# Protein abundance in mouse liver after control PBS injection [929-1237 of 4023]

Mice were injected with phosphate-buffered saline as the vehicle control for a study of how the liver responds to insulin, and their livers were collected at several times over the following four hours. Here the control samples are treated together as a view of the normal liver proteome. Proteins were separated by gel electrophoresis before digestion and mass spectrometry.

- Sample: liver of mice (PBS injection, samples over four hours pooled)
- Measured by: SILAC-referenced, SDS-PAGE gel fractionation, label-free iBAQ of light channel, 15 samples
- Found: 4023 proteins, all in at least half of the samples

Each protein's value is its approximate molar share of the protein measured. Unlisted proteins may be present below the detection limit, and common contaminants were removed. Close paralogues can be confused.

Arl8b: 100 ppm; Tmco1: 100 ppm; Gdi1: 100 ppm; Hsd3b7: 100 ppm; Rpl35a: 100 ppm; Akr1e2: 100 ppm; Tomm70: 100 ppm; Usp5: 100 ppm; Sfxn5: 100 ppm; Tmbim6: 100 ppm.
Prep: 100 ppm; Galt: 99 ppm; Opa1: 99 ppm; Pctp: 99 ppm; Mogs: 98 ppm; Nt5c: 98 ppm; Atp6v1b2: 98 ppm; Eif3c: 98 ppm; Vps35: 97 ppm; Acbd5: 97 ppm.
Septin2: 97 ppm; Rplp1: 97 ppm; Ces1e: 97 ppm; Atl3: 97 ppm; Gpd2: 97 ppm; Sec63: 97 ppm; Cttn: 96 ppm; Ckm: 96 ppm; Snrpa: 96 ppm; Hist1h2bp/H2bc12/H2bc3/…: 96 ppm.
Lamp1: 95 ppm; Cops4: 95 ppm; Kng1: 95 ppm; Kpnb1: 95 ppm; Urod: 94 ppm; Ptrh2: 94 ppm; Acss2: 94 ppm; Cnn3: 93 ppm; Cd81: 92 ppm; Hacd3: 92 ppm.
Mvp: 92 ppm; Slc38a3: 92 ppm; Ssr3: 92 ppm; Acsm3: 92 ppm; Dhrs11: 91 ppm; Gspt1/Gspt2: 91 ppm; Uchl3/Uchl4: 91 ppm; Rtn4ip1: 91 ppm; Spcs2: 91 ppm; Nfu1: 91 ppm.
Vwa8: 91 ppm; Bzw1: 91 ppm; Lipa: 91 ppm; Nono: 90 ppm; Idh3b: 90 ppm; Gorasp2: 90 ppm, found in 14 of 15; Dnpep: 90 ppm; Pmpca: 90 ppm; Tf: 89 ppm; Fggy: 89 ppm.
Cpne3: 89 ppm; Gnai2: 89 ppm; Aimp2: 89 ppm; Tmem30a: 89 ppm; Mtnd1: 88 ppm; Mtap: 88 ppm; Eprs1: 88 ppm; Arfgap2: 87 ppm; Rbbp4: 87 ppm; Ddx1: 87 ppm.
Uso1: 87 ppm; Napa: 86 ppm; Sec24a: 86 ppm; Echdc1: 86 ppm; Mgll: 86 ppm; Cfl2: 85 ppm; Abcb11: 85 ppm; Bcl2l13: 85 ppm; Tfam: 85 ppm; Coq6: 84 ppm.
Stt3a: 84 ppm; Lonp2: 84 ppm; Ehd3: 84 ppm; Eif5a: 83 ppm; Ugt2b35: 83 ppm; Hdgf: 83 ppm; Phyhd1: 82 ppm; H2-K1: 82 ppm; Hnrnpm: 82 ppm; Plg: 82 ppm.
Tsn: 81 ppm; Pon2: 81 ppm; Sbds: 81 ppm; Serpinb6: 81 ppm; Ahsa1: 81 ppm; Septin7: 80 ppm; Prkar2a: 80 ppm; Map2k1: 80 ppm; Eif3b: 79 ppm; Irgm1: 79 ppm.
Nucb1: 79 ppm; Hykk: 79 ppm; Mcts1: 78 ppm; Ide: 78 ppm; Cyp4f14: 78 ppm; Cald1: 78 ppm; Adi1: 78 ppm; Apmap: 78 ppm; Hars1: 78 ppm; Tln1: 78 ppm.
G3bp1: 77 ppm; Eif2s2: 77 ppm; Cryl1: 76 ppm; Sec24d: 76 ppm; Ergic1: 76 ppm; Gda: 76 ppm; Rexo2: 76 ppm; Gm20390: 76 ppm; Srsf3: 76 ppm; Fermt2: 76 ppm.
Tecr: 75 ppm; Prpf19: 75 ppm; U2af2: 75 ppm; Qars1: 75 ppm; Nmt1: 74 ppm; Rab21: 74 ppm; Rpl34: 74 ppm; Cyp3a25: 74 ppm; Apex1: 74 ppm; Fdxr: 73 ppm.
Capza1: 73 ppm; Eef1e1: 73 ppm; Tmed7: 73 ppm; Calu: 73 ppm; Tomm40: 73 ppm; Sqor: 73 ppm; Scarb2: 73 ppm; Pex5: 73 ppm; Tm7sf2: 73 ppm; Pdlim1: 73 ppm.
Prrc1: 72 ppm; Blmh: 72 ppm; Egfr: 72 ppm; Dnm1l: 72 ppm; Dpp7: 72 ppm; Apoa4: 72 ppm; Cpt1b: 71 ppm; Clpx: 71 ppm; Scpep1: 71 ppm; Eif3j1/Eif3j2: 71 ppm.
Rab6a/Rab6b: 71 ppm; Hacd2: 71 ppm; Mthfs: 70 ppm; Vmp1: 70 ppm; Man2a1: 70 ppm; Actr1a: 70 ppm; Atp6v1e1: 70 ppm; Sars1: 70 ppm; Psmd5: 70 ppm; Cpped1: 70 ppm.
Samm50: 70 ppm; Prxl2a: 70 ppm; Eif5: 70 ppm; Ilf2: 70 ppm; Flnb: 69 ppm; Mrpl12: 69 ppm; Acp6: 69 ppm; Acmsd: 69 ppm; Ces2b: 69 ppm; Iars2: 69 ppm.
Ctnnb1: 69 ppm; Gusb: 69 ppm; Eif4g1: 69 ppm; Ttr: 69 ppm; Ccs: 68 ppm; Arl6ip1: 68 ppm; Epn1: 68 ppm; Taco1: 68 ppm; Ube2k: 68 ppm; Ppcs: 67 ppm.
Nop56: 67 ppm; Atp6v1a: 67 ppm; Dhtkd1: 67 ppm; Gpd1l: 67 ppm; Ap1b1: 67 ppm; Snx2: 67 ppm; Mars1: 67 ppm; Ostf1: 67 ppm; Tpk1: 67 ppm; Cnbp: 67 ppm.
Hp: 66 ppm; Rab5a: 66 ppm; Uggt1: 66 ppm; Gphn: 66 ppm; Hnmt: 66 ppm; Pycr3: 66 ppm; Dhcr24: 66 ppm; Psmd14: 65 ppm; Rap1a: 65 ppm; Gjb1: 65 ppm.
Khsrp: 65 ppm; Tpm3-rs7: 65 ppm; Snrpb/Snrpn: 65 ppm; Srsf2: 65 ppm; Tpd52l2: 64 ppm; Rab9a: 64 ppm; Azgp1: 64 ppm; Ifi35: 64 ppm; Pitpnb: 64 ppm; Manf: 64 ppm.
Rbp4: 64 ppm; Hnrnph2: 64 ppm; Msn: 63 ppm; Pmpcb: 63 ppm; Dera: 63 ppm; Isoc2b: 63 ppm; Fahd2a: 63 ppm; Sacm1l: 63 ppm; Nudt12: 62 ppm; Carhsp1: 62 ppm, found in 14 of 15.
Cops7a: 61 ppm; Myo1b: 61 ppm; Scrn3: 61 ppm; Rpl28: 61 ppm; Gfm1: 61 ppm; Eif4b: 60 ppm; Pafah2: 60 ppm; Atp1b3: 60 ppm; Ak4: 60 ppm; Blvra: 60 ppm.
Srp54: 60 ppm; Mrps27: 60 ppm; Ndufaf2: 60 ppm; Coro1b: 59 ppm; Prdx5: 59 ppm; Tial1: 59 ppm; Vat1: 59 ppm; Hmgb2: 59 ppm, found in 14 of 15; Tmem19: 59 ppm; Mtnd5: 58 ppm.
G6pc1: 58 ppm; Metap1: 58 ppm; Pigr: 58 ppm; Dpysl2: 58 ppm; Tpp2: 58 ppm; Hras: 58 ppm; Sult1b1: 57 ppm; Cltb: 57 ppm; Rbmxl1/Rbmx: 57 ppm; Abcc2: 56 ppm.
Snx5: 56 ppm; Vps25: 56 ppm; Pitpna: 56 ppm; Ctnnd1: 56 ppm; Ddi2: 56 ppm, found in 14 of 15; Nans: 56 ppm; Ptges2: 56 ppm; Fkbp11: 56 ppm; H3c2: 56 ppm; Mrps22: 56 ppm.
Nomo1: 56 ppm; Sec23b: 56 ppm; Pgm3: 56 ppm; Oxsm: 56 ppm; Rmdn2: 55 ppm; Selenoo: 55 ppm; Cacybp: 55 ppm; Acad10: 55 ppm; Eif3g: 54 ppm; Septin11: 54 ppm.
Nnmt: 54 ppm; Atad1: 54 ppm; Gsn: 54 ppm; Afg3l2: 54 ppm; Ewsr1: 54 ppm; Pex11a: 54 ppm; Eif4a3: 54 ppm; Gne: 54 ppm; Vps26a: 54 ppm; Ranbp1: 53 ppm.
Zbtb8os: 53 ppm; Gfus: 53 ppm; Atl2: 53 ppm; Nop58: 53 ppm; Ppp1r7: 53 ppm; Scfd1: 53 ppm; Sri: 53 ppm; Aprt: 53 ppm; Eif4e: 53 ppm; As3mt: 53 ppm.
Lancl1: 53 ppm; Sumo2: 52 ppm; Npepl1: 52 ppm; Pitrm1: 52 ppm; Fam234a: 52 ppm; Cyp2c37: 52 ppm; Coq3: 52 ppm; Sptbn1: 52 ppm; Mbl1: 52 ppm; Trim28: 52 ppm.
Capns1: 52 ppm; Mrps9: 52 ppm; Tmem33: 52 ppm; Coq5: 52 ppm; Agl: 52 ppm; Abhd11: 52 ppm; Itgb1: 51 ppm; Hnrnpul2: 51 ppm; Slc25a42: 51 ppm.